## Arabidopsis thaliana Autophagy-related protein 101 (ATG101)

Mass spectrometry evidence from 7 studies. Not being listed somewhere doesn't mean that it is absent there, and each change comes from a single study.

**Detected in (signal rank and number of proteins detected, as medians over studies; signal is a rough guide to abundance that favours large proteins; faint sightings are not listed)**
- root: #3000 of 7600 (3 studies, 2000 to 3800)
- seed: #5100 of 7800 (1 study)
- whole plant: #6300 of 10000 (1 study)

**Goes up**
- seeds of Arabidopsis thaliana accession Cvi-0 vs seeds of Arabidopsis thaliana accession Col-0; Cvi-0 vs Col-0, imbibed seeds, polysomal fraction: 3.9-fold (n=3)
- Arabidopsis thaliana plants; carbon starvation vs control with carbon, in atg5 knockout: quantified only in atg5 carbon starvation (n=4)
- Arabidopsis thaliana plants; nitrogen starvation vs control with nitrogen, in atg5 knockout: quantified only in atg5 N starvation (n=4)
- Arabidopsis thaliana plants; carbon starvation vs control with carbon, in atg7 knockout: quantified only in atg7 carbon starvation (n=4)